# EDF1 Endothelial differentiation-related factor 1 homolog, Gallus gallus [Q5ZMC0]

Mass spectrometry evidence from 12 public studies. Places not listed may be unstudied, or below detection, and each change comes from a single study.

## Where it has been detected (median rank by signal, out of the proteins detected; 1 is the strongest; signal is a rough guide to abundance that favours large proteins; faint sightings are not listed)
midbrain | rank 780 of 5800 (1 study)
brain | rank 920 of 6300 (1 study)
breast muscle | rank 430 of 1300 (1 study)
liver | rank 780 of 3300 (2 studies, 620 to 950)
DT40 cells | rank 1100 of 5100 (2 studies, 480 to 1700)
chondrogenic micromass culture | rank 1200 of 5900 (1 study)
egg tooth | rank 750 of 1400 (1 study)
embryonic fibroblasts | rank 950 of 2300 (1 study)
skeletal muscle | rank 720 of 1000 (1 study)
upper beak epithelium | rank 1000 of 1500 (1 study)
bursa of Fabricius (Gallus gallus with Reticuloendotheliosis virus) | rank 2400 of 5600 (1 study)

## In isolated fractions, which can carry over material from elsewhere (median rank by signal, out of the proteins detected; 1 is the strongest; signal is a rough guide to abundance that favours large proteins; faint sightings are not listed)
DT40 cells, chromatin | rank 1100 of 4200 (1 study)

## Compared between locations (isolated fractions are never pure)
migrasomes (collagen) vs cell body, in Gallus gallus embryo cells: 2.6-fold lower (n=3)
migrasomes (trypsin) vs cell body, in Gallus gallus embryo cells: 2.9-fold lower (n=2)